**Oog2, Oogenesin-2 in Mus musculus**

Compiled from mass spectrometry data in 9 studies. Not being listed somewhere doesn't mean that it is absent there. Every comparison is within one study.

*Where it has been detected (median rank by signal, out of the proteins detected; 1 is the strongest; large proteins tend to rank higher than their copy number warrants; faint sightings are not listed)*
* oocytes; no. 1200 of 3600 (3 studies, 1000 to 1700)
* MII oocytes; no. 1500 of 5200 (3 studies, 980 to 2700)
* metaphase II oocytes; no. 1100 of 1600 (1 study)
* oocytes and preimplantation embryos; no. 1400 of 2600 (1 study)
* late 1-cell embryo; no. 2300 of 5200 (2 studies, 1500 to 3100)
* full-grown oocytes; no. 2100 of 3800 (2 studies, 2000 to 2200)
* late 2-cell embryo; no. 2500 of 5200 (2 studies, 1800 to 3100)

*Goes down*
* blastocysts from C57BL/6J female x PWK/PhJ male mice, cultured in vitro from 8-cell embryos vs full-grown oocytes of C57BL/6J female mice; blastocyst vs full-grown oocyte: quantified only in Full-grown oocyte (n=2)
* oocyte-like cells (mini-oocytes) induced in culture from mouse embryonic stem cells vs fully grown oocytes collected from ovaries of mice; 4F mini-oocytes (day 21) vs in vivo fully grown oocytes: quantified only in In vivo oocytes (n=3)
* oocyte-like cells (mini-oocytes) induced in culture from mouse embryonic stem cells vs fully grown oocytes collected from ovaries of mice; 8F mini-oocytes (day 21) vs in vivo fully grown oocytes: quantified only in In vivo oocytes (n=3)